mitochondrial ribosomal protein S6 (MRPS6) in Sus scrofa

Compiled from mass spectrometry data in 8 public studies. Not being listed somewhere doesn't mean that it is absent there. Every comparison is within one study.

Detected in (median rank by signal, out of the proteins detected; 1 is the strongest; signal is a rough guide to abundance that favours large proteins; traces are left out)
cecum	#1200 of 3500 (1 study)
right ventricle	#1700 of 5000 (1 study)
left atrium	#1900 of 5200 (1 study)
left ventricle	#1800 of 5000 (1 study)
pancreatic ductal organoids	#2500 of 8300 (1 study)
liver	#2100 of 5600 (1 study)
granulosa cells	#1800 of 4300 (1 study)
right atrium	#2400 of 5200 (1 study)
longissimus dorsi muscle	#2600 of 5100 (1 study)
proximal colon	#2400 of 3500 (1 study)
pancreas	#3600 of 6900 (1 study)
lung	#4000 of 6100 (1 study)

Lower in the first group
longissimus dorsi muscle of large-body Lijiang pigs | 6 months vs 0 months old, large-body Lijiang pigs | 2× (n=3)
longissimus dorsi muscle of small-body Lijiang pigs | 6 months vs 0 months old, small-body Lijiang pigs | 2.8× (n=3)